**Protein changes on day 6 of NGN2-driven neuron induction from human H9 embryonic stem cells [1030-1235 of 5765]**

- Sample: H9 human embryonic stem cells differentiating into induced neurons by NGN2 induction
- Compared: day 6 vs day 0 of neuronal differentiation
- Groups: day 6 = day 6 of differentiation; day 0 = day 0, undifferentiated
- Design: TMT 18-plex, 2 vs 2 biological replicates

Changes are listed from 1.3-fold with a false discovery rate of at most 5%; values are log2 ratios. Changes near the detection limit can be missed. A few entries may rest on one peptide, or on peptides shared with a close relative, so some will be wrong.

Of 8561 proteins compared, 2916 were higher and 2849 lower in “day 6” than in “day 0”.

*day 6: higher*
- ARL2BP – ADP-ribosylation factor-like protein 2-binding protein [+1.9, 2/2 agree, q=4e-05]
- CAST – Calpastatin [+1.9, 2/2 agree, q=2e-07]
- MYO6 – Unconventional myosin-VI [+1.9, 2/2 agree, q=2e-08]
- PSD3 – PH and SEC7 domain-containing protein 3 [+1.9, 2/2 agree, q=1e-07]
- ATAT1 – Alpha-tubulin N-acetyltransferase 1 [+1.9, 2/2 agree, q=1e-05]
- NRIP1 – Nuclear receptor-interacting protein 1 [+1.9, 2/2 agree, q=7e-07]
- EPHB3 – Ephrin type-B receptor 3 [+1.9, 2/2 agree, q=3e-07]
- SCAMP5 – Secretory carrier-associated membrane protein 5 [+1.9, 2/2 agree, q=7e-07]
- CBR4 – 3-oxoacyl-[acyl-carrier-protein] reductase [+1.9, 2/2 agree, q=3e-08]
- APMAP – Adipocyte plasma membrane-associated protein [+1.9, 2/2 agree, q=2e-08]
- TCEAL1 – Transcription elongation factor A protein-like 1 [+1.9, 2/2 agree, q=2e-05]
- ARPIN – Arpin [+1.9, 2/2 agree, q=2e-08]
- SLC16A7 – Monocarboxylate transporter 2 [+1.9, 2/2 agree, q=1e-05]
- GALC – Galactocerebrosidase [+1.9, 2/2 agree, q=2e-07]
- DYNC1I1 – Cytoplasmic dynein 1 intermediate chain 1 [+1.9, 2/2 agree, q=1e-05]
- UBE3B – Ubiquitin-protein ligase E3B [+1.9, 2/2 agree, q=2e-08]
- TTC7B – Tetratricopeptide repeat protein 7B [+1.9, 2/2 agree, q=2e-08]
- EPB41L5 – Band 4.1-like protein 5 [+1.9, 2/2 agree, q=2e-08]
- C2CD2L – Phospholipid transfer protein C2CD2L [+1.9, 2/2 agree, q=2e-07]
- CYB5R4 – Cytochrome b5 reductase 4 [+1.9, 2/2 agree, q=1e-07]
- FKBP7 – Peptidyl-prolyl cis-trans isomerase FKBP7 [+1.9, 2/2 agree, q=1e-07]
- TET2 – Methylcytosine dioxygenase TET2 [+1.9, 2/2 agree, q=3e-06]
- MOB3A – MOB kinase activator 3A [+1.9, 2/2 agree, q=2e-07]
- ASAH1 – Acid ceramidase [+1.9, 2/2 agree, q=4e-08]
- SEMA6D – Semaphorin-6D [+1.9, 2/2 agree, q=9e-07]
- TTLL7 – Tubulin polyglutamylase TTLL7 [+1.9, 2/2 agree, q=2e-06]
- SEMA5B – Semaphorin-5B [+1.9, 2/2 agree, q=2e-07]
- SIRT2 – NAD-dependent protein deacetylase sirtuin-2 [+1.9, 2/2 agree, q=1e-07]
- SIPA1L3 – Signal-induced proliferation-associated 1-like protein 3 [+1.9, 2/2 agree, q=6e-08]
- OSBPL7 – Oxysterol-binding protein-related protein 7 [+1.9, 2/2 agree, q=4e-06]
- BEND5 – BEN domain-containing protein 5 [+1.9, 2/2 agree, q=1e-06]
- ZFHX3 – Zinc finger homeobox protein 3 [+1.9, 2/2 agree, q=1e-07]
- DIP2C – Disco-interacting protein 2 homolog C [+1.9, 2/2 agree, q=2e-08]
- FMO4 – Dimethylaniline monooxygenase [N-oxide-forming] 4 [+1.9, 2/2 agree, q=1e-05]
- MVB12B – Multivesicular body subunit 12B [+1.9, 2/2 agree, q=6e-07]
- DMXL2 – Isoform of Q8TDJ6, DmX-like protein 2 [+1.9, 2/2 agree, q=2e-08]
- STMN2 – Stathmin-2 [+1.9, 2/2 agree, q=2e-06]
- PYROXD2 – Pyridine nucleotide-disulfide oxidoreductase domain-containing protein 2 [+1.8, 2/2 agree, q=2e-07]
- CBARP – Voltage-dependent calcium channel beta subunit-associated regulatory protein [+1.8, 2/2 agree, q=1e-07]
- RCN1 – Reticulocalbin-1 [+1.8, 2/2 agree, q=7e-08]
- ACP2 – Lysosomal acid phosphatase [+1.8, 2/2 agree, q=5e-07]
- BAG1 – BAG family molecular chaperone regulator 1 [+1.8, 2/2 agree, q=3e-08]
- INKA1 – PAK4-inhibitor INKA1 [+1.8, 2/2 agree, q=2e-06]
- CLMN – Calmin [+1.8, 2/2 agree, q=3e-08]
- YAF2 – YY1-associated factor 2 [+1.8, 2/2 agree, q=3e-05]
- NUDT18 – 8-oxo-dGDP phosphatase NUDT18 [+1.8, 2/2 agree, q=0.0001]
- EFNB2 – Ephrin-B2 [+1.8, 2/2 agree, q=1e-07]
- CLN5 – Bis(monoacylglycero)phosphate synthase CLN5 [+1.8, 2/2 agree, q=5e-06]
- SAT2 – Thialysine N-epsilon-acetyltransferase [+1.8, 2/2 agree, q=4e-06]
- H1-0 – Histone H1.0 [+1.8, 2/2 agree, q=6e-08]
- PLCD1 – 1-phosphatidylinositol 4,5-bisphosphate phosphodiesterase delta-1 [+1.8, 2/2 agree, q=5e-08]
- PDPK1 – 3-phosphoinositide-dependent protein kinase 1 [+1.8, 2/2 agree, q=6e-08]
- DLG4 – Disks large homolog 4 [+1.8, 2/2 agree, q=6e-08]
- TMEFF1 – Tomoregulin-1 [+1.8, 2/2 agree, q=4e-06]
- LZTS1 – Leucine zipper putative tumor suppressor 1 [+1.8, 2/2 agree, q=6e-08]
- STX2 – Syntaxin-2 [+1.8, 2/2 agree, q=3e-06]
- IGDCC3 – Immunoglobulin superfamily DCC subclass member 3 [+1.8, 2/2 agree, q=3e-07]
- FMNL2 – Formin-like protein 2 [+1.8, 2/2 agree, q=2e-08]
- SDHAF2 – Succinate dehydrogenase assembly factor 2, mitochondrial [+1.8, 2/2 agree, q=3e-07]
- HAGH – Hydroxyacylglutathione hydrolase, mitochondrial [+1.8, 2/2 agree, q=4e-08]
- TRAK1 – Trafficking kinesin-binding protein 1 [+1.8, 2/2 agree, q=1e-07]
- GALNT16 – Polypeptide N-acetylgalactosaminyltransferase 16 [+1.8, 2/2 agree, q=3e-07]
- AGA – N(4)-(beta-N-acetylglucosaminyl)-L-asparaginase [+1.8, 2/2 agree, q=7e-07]
- SOS2 – Son of sevenless homolog 2 [+1.8, 2/2 agree, q=6e-08]
- XIRP1 – Xin actin-binding repeat-containing protein 1 [+1.8, 2/2 agree, q=6e-06]
- LNPEP – Leucyl-cystinyl aminopeptidase [+1.8, 2/2 agree, q=2e-08]
- FBXL7 – F-box/LRR-repeat protein 7 [+1.8, 2/2 agree, q=1e-05]
- STMN1 – Stathmin [+1.8, 2/2 agree, q=2e-08]
- DENND5B – DENN domain-containing protein 5B [+1.8, 2/2 agree, q=6e-07]
- ALDH6A1 – Methylmalonate-semialdehyde/malonate-semialdehyde dehydrogenase [acylating], mitochondrial [+1.8, 2/2 agree, q=3e-08]
- UBE2L6 – Ubiquitin/ISG15-conjugating enzyme E2 L6 [+1.8, 2/2 agree, q=8e-08]
- FOXP4 – Forkhead box protein P4 [+1.8, 2/2 agree, q=4e-08]
- TUBB3 – Tubulin beta-3 chain [+1.8, 2/2 agree, q=5e-08]
- TRPV4 – Transient receptor potential cation channel subfamily V member 4 [+1.8, 2/2 agree, q=3e-06]
- CRELD1 – Protein disulfide isomerase CRELD1 [+1.8, 2/2 agree, q=2e-06]
- RBL2 – Retinoblastoma-like protein 2 [+1.8, 2/2 agree, q=2e-07]
- CLTB – Clathrin light chain B [+1.8, 2/2 agree, q=1e-06]
- MSRA – Mitochondrial peptide methionine sulfoxide reductase [+1.8, 2/2 agree, q=4e-07]
- NUDT19 – Acyl-coenzyme A diphosphatase NUDT19 [+1.8, 2/2 agree, q=7e-07]
- ONECUT2 – One cut domain family member 2 [+1.8, 2/2 agree, q=3e-05]
- NUCKS1 – Nuclear ubiquitous casein and cyclin-dependent kinase substrate 1 [+1.8, 2/2 agree, q=3e-07]
- PCTP – Phosphatidylcholine transfer protein [+1.8, 2/2 agree, q=5e-07]
- LARP7 – La-related protein 7 [+1.8, 2/2 agree, q=2e-08]
- CDH2 – Cadherin-2 [+1.8, 2/2 agree, q=3e-08]
- CPQ – Carboxypeptidase Q [+1.8, 2/2 agree, q=9e-08]
- BBS2 – BBSome complex member BBS2 [+1.8, 2/2 agree, q=1e-07]
- CD47 – Leukocyte surface antigen CD47 [+1.8, 2/2 agree, q=4e-08]
- PCYOX1L – Prenylcysteine oxidase 1-like [+1.8, 2/2 agree, q=4e-08]
- ERCC1 – DNA excision repair protein ERCC-1 [+1.8, 2/2 agree, q=2e-07]
- AGAP3 – Arf-GAP with GTPase, ANK repeat and PH domain-containing protein 3 [+1.8, 2/2 agree, q=3e-08]
- BSN – Protein bassoon [+1.8, 2/2 agree, q=9e-07]
- CRYBG3 – Very large A-kinase anchor protein [+1.8, 2/2 agree, q=2e-08]
- NEK7 – Serine/threonine-protein kinase Nek7 [+1.8, 2/2 agree, q=4e-08]
- ZNF385A – Zinc finger protein 385A [+1.8, 2/2 agree, q=3e-08]
- PLA2G6 – 85/88 kDa calcium-independent phospholipase A2 [+1.8, 2/2 agree, q=4e-07]
- DOCK11 – Dedicator of cytokinesis protein 11 [+1.7, 2/2 agree, q=7e-08]
- COTL1 – Coactosin-like protein [+1.7, 2/2 agree, q=3e-08]
- ABCB11 – Bile salt export pump [+1.7, 2/2 agree, q=1e-06]
- SLITRK5 – SLIT and NTRK-like protein 5 [+1.7, 2/2 agree, q=1e-06]
- MYO5A – Unconventional myosin-Va [+1.7, 2/2 agree, q=2e-07]
- STXBP1 – Syntaxin-binding protein 1 [+1.7, 2/2 agree, q=4e-08]
- EPHB2 – Ephrin type-B receptor 2 [+1.7, 2/2 agree, q=3e-08]
- PTP4A1 – Protein tyrosine phosphatase type IVA 1 [+1.7, 2/2 agree, q=2e-06]

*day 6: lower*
- TPM3 – Tropomyosin alpha-3 chain [-1.7, 2/2 agree, q=4e-05]
- RAB31 – Ras-related protein Rab-31 [-1.7, 2/2 agree, q=3e-08]
- MAGEE1 – Melanoma-associated antigen E1 [-1.7, 2/2 agree, q=4e-07]
- FBXL6 – F-box/LRR-repeat protein 6 [-1.7, 2/2 agree, q=7e-08]
- MVD – Diphosphomevalonate decarboxylase [-1.7, 2/2 agree, q=3e-08]
- LMO7 – LIM domain only protein 7 [-1.7, 2/2 agree, q=4e-07]
- KLHL7 – Kelch-like protein 7 [-1.7, 2/2 agree, q=8e-08]
- UBE2I – SUMO-conjugating enzyme UBC9 [-1.7, 2/2 agree, q=7e-05]
- DHX33 – ATP-dependent RNA helicase DHX33 [-1.7, 2/2 agree, q=7e-08]
- PIK3CD – Phosphatidylinositol 4,5-bisphosphate 3-kinase catalytic subunit delta isoform [-1.7, 2/2 agree, q=2e-07]
- RAB3B – Ras-related protein Rab-3B [-1.7, 2/2 agree, q=3e-06]
- NUP153 – Nuclear pore complex protein Nup153 [-1.7, 2/2 agree, q=4e-08]
- RSL24D1 – Probable ribosome biogenesis protein RLP24 [-1.7, 2/2 agree, q=3e-08]
- SOX2 – Transcription factor SOX-2 [-1.7, 2/2 agree, q=1e-06]
- JMJD1C – Probable JmjC domain-containing histone demethylation protein 2C [-1.7, 2/2 agree, q=3e-08]
- CBX3 – Chromobox protein homolog 3 [-1.7, 2/2 agree, q=2e-07]
- SKA3 – Spindle and kinetochore-associated protein 3 [-1.7, 2/2 agree, q=3e-08]
- AMMECR1 – Nuclear protein AMMECR1 [-1.7, 2/2 agree, q=2e-06]
- PAK1IP1 – p21-activated protein kinase-interacting protein 1 [-1.7, 2/2 agree, q=1e-07]
- ANK1 – Ankyrin-1 [-1.7, 2/2 agree, q=9e-08]
- WDR74 – WD repeat-containing protein 74 [-1.7, 2/2 agree, q=6e-07]
- MFSD3 – Major facilitator superfamily domain-containing protein 3 [-1.7, 2/2 agree, q=7e-07]
- OPLAH – 5-oxoprolinase [-1.7, 2/2 agree, q=4e-08]
- CRYM – Ketimine reductase mu-crystallin [-1.7, 2/2 agree, q=4e-07]
- B3GALT1 – Beta-1,3-galactosyltransferase 1 [-1.7, 2/2 agree, q=2e-06]
- TTC27 – Tetratricopeptide repeat protein 27 [-1.7, 2/2 agree, q=3e-08]
- PRORP – Mitochondrial ribonuclease P catalytic subunit [-1.7, 2/2 agree, q=3e-08]
- PLBD1 – Phospholipase B-like 1 [-1.7, 2/2 agree, q=6e-07]
- ZDHHC7 – Palmitoyltransferase ZDHHC7 [-1.7, 2/2 agree, q=4e-07]
- ABCF1 – ATP-binding cassette sub-family F member 1 [-1.7, 2/2 agree, q=4e-07]
- SNAP23 – Synaptosomal-associated protein 23 [-1.7, 2/2 agree, q=2e-07]
- HLA-DMA – HLA class II histocompatibility antigen, DM alpha chain [-1.7, 2/2 agree, q=3e-07]
- NDUFAF7 – Protein arginine methyltransferase NDUFAF7, mitochondrial [-1.7, 2/2 agree, q=3e-08]
- OLFM2 – Noelin-2 [-1.7, 2/2 agree, q=4e-06]
- DHDDS – Dehydrodolichyl diphosphate synthase complex subunit DHDDS [-1.7, 2/2 agree, q=3e-06]
- UCK2 – Uridine-cytidine kinase 2 [-1.7, 2/2 agree, q=8e-08]
- CEP72 – Centrosomal protein of 72 kDa [-1.7, 2/2 agree, q=3e-07]
- DZIP3 – E3 ubiquitin-protein ligase DZIP3 [-1.7, 2/2 agree, q=8e-07]
- DUSP23 – Dual specificity protein phosphatase 23 [-1.7, 2/2 agree, q=5e-08]
- AGGF1 – Angiogenic factor with G patch and FHA domains 1 [-1.6, 2/2 agree, q=5e-05]
- TSR3 – 18S rRNA aminocarboxypropyltransferase [-1.6, 2/2 agree, q=3e-07]
- PKMYT1 – Membrane-associated tyrosine- and threonine-specific cdc2-inhibitory kinase [-1.6, 2/2 agree, q=4e-07]
- IQGAP2 – Ras GTPase-activating-like protein IQGAP2 [-1.6, 2/2 agree, q=3e-08]
- HSP90AB1 – Heat shock protein HSP 90-beta [-1.6, 2/2 agree, q=3e-08]
- SUB1 – Activated RNA polymerase II transcriptional coactivator p15 [-1.6, 2/2 agree, q=1e-06]
- RIOK1 – Serine/threonine-protein kinase RIO1 [-1.6, 2/2 agree, q=3e-07]
- PGGHG – Protein-glucosylgalactosylhydroxylysine glucosidase [-1.6, 2/2 agree, q=2e-07]
- DDX47 – Probable ATP-dependent RNA helicase DDX47 [-1.6, 2/2 agree, q=3e-08]
- DDX18 – ATP-dependent RNA helicase DDX18 [-1.6, 2/2 agree, q=8e-08]
- PNP – Purine nucleoside phosphorylase [-1.6, 2/2 agree, q=3e-08]
- DAB1 – Disabled homolog 1 [-1.6, 2/2 agree, q=5e-07]
- COCH – Cochlin [-1.6, 2/2 agree, q=3e-06]
- NUS1 – Dehydrodolichyl diphosphate synthase complex subunit NUS1 [-1.6, 2/2 agree, q=4e-06]
- GNL3 – Guanine nucleotide-binding protein-like 3 [-1.6, 2/2 agree, q=9e-08]
- KAT7 – Histone acetyltransferase KAT7 [-1.6, 2/2 agree, q=1e-07]
- TFB1M – Dimethyladenosine transferase 1, mitochondrial [-1.6, 2/2 agree, q=1e-07]
- TCF7L1 – Transcription factor 7-like 1 [-1.6, 2/2 agree, q=3e-08]
- UBE2C – Ubiquitin-conjugating enzyme E2 C [-1.6, 2/2 agree, q=3e-08]
- RAD54B – DNA repair and recombination protein RAD54B [-1.6, 2/2 agree, q=2e-07]
- ZNF845 – Zinc finger protein 845 [-1.6, 2/2 agree, q=2e-07]
- UTP18 – U3 small nucleolar RNA-associated protein 18 homolog [-1.6, 2/2 agree, q=6e-08]
- DTL – Denticleless protein homolog [-1.6, 2/2 agree, q=1e-07]
- IRAK3 – Interleukin-1 receptor-associated kinase 3 [-1.6, 2/2 agree, q=3e-06]
- OCIAD2 – OCIA domain-containing protein 2 [-1.6, 2/2 agree, q=1e-06]
- DLGAP5 – Disks large-associated protein 5 [-1.6, 2/2 agree, q=4e-08]
- MIDEAS – Mitotic deacetylase-associated SANT domain protein [-1.6, 2/2 agree, q=0.0001]
- NPAT – Protein NPAT [-1.6, 2/2 agree, q=6e-08]
- KBTBD8 – Kelch repeat and BTB domain-containing protein 8 [-1.6, 2/2 agree, q=1e-07]
- ANLN – Anillin [-1.6, 2/2 agree, q=4e-08]
- RRAS2 – Ras-related protein R-Ras2 [-1.6, 2/2 agree, q=7e-08]
- METAP2 – Methionine aminopeptidase 2 [-1.6, 2/2 agree, q=4e-08]
- TTC39C – Tetratricopeptide repeat protein 39C [-1.6, 2/2 agree, q=3e-07]
- TIMM17A – Mitochondrial import inner membrane translocase subunit Tim17-A [-1.6, 2/2 agree, q=2e-06]
- ENY2 – Transcription and mRNA export factor ENY2 [-1.6, 2/2 agree, q=4e-08]
- NUP35 – Nucleoporin NUP35 [-1.6, 2/2 agree, q=6e-08]
- PLS3 – Plastin-3 [-1.6, 2/2 agree, q=4e-08]
- KIF22 – Kinesin-like protein KIF22 [-1.6, 2/2 agree, q=6e-08]
- LAMB2 – Laminin subunit beta-2 [-1.6, 2/2 agree, q=4e-08]
- FGD5 – FYVE, RhoGEF and PH domain-containing protein 5 [-1.6, 2/2 agree, q=4e-07]
- DTX2 – Probable E3 ubiquitin-protein ligase DTX2 [-1.6, 2/2 agree, q=6e-07]
- THEMIS2 – Protein THEMIS2 [-1.6, 2/2 agree, q=7e-06]
- CPXM1 – Probable carboxypeptidase X1 [-1.6, 2/2 agree, q=4e-06]
- CSDE1 – Cold shock domain-containing protein E1 [-1.6, 2/2 agree, q=4e-08]
- PYCR1 – Pyrroline-5-carboxylate reductase 1, mitochondrial [-1.6, 2/2 agree, q=4e-08]
- SRPK1 – SRSF protein kinase 1 [-1.6, 2/2 agree, q=4e-08]
- LMTK2 – Serine/threonine-protein kinase LMTK2 [-1.6, 2/2 agree, q=1e-06]
- GFPT1 – Glutamine--fructose-6-phosphate aminotransferase [isomerizing] 1 [-1.6, 2/2 agree, q=4e-08]
- MTFR2 – Mitochondrial fission regulator 2 [-1.6, 2/2 agree, q=4e-06]
- TARBP1 – tRNA (guanosine(18)-2'-O)-methyltransferase TARBP1 [-1.6, 2/2 agree, q=1e-05]
- ZNF106 – Zinc finger protein 106 [-1.6, 2/2 agree, q=4e-08]
- PDF – Peptide deformylase, mitochondrial [-1.6, 2/2 agree, q=2e-07]
- CHMP2B – Charged multivesicular body protein 2b [-1.6, 2/2 agree, q=1e-07]
- ABT1 – Activator of basal transcription 1 [-1.6, 2/2 agree, q=3e-06]
- ZNF532 – Zinc finger protein 532 [-1.6, 2/2 agree, q=4e-08]
- ALAS1 – 5-aminolevulinate synthase, non-specific, mitochondrial [-1.6, 2/2 agree, q=1e-06]
- SLC7A1 – High affinity cationic amino acid transporter 1 [-1.6, 2/2 agree, q=3e-07]
- KIF14 – Kinesin-like protein KIF14 [-1.6, 2/2 agree, q=4e-08]
- BID – BH3-interacting domain death agonist [-1.6, 2/2 agree, q=1e-07]
- UBAP2 – Ubiquitin-associated protein 2 [-1.6, 2/2 agree, q=4e-08]
- VIL1 – Villin-1 [-1.6, 2/2 agree, q=3e-06]
- SHCBP1 – SHC SH2 domain-binding protein 1 [-1.6, 2/2 agree, q=9e-07]
- TRUB2 – Pseudouridylate synthase TRUB2, mitochondrial [-1.6, 2/2 agree, q=5e-08]
- TUBA1C – Tubulin alpha-1C chain [-1.6, 2/2 agree, q=2e-06]